## hectd1 – E3 ubiquitin-protein ligase in Danio rerio [A0A0R4IGL6]

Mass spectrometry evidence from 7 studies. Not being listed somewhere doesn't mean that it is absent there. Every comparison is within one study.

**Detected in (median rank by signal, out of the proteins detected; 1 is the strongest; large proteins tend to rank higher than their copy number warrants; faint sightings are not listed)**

- sperm | no. 1200 of 4700 (1 study)
- liver | no. 1400 of 5200 (1 study)
- embryo | no. 2000 of 5700 (2 studies, 1500 to 2500)
- ventricle | no. 2000 of 5000 (1 study)
- atrium | no. 2200 of 5300 (1 study)
- larval trunk | no. 2800 of 6800 (1 study)
- PAC2 cells | no. 3300 of 6400 (1 study)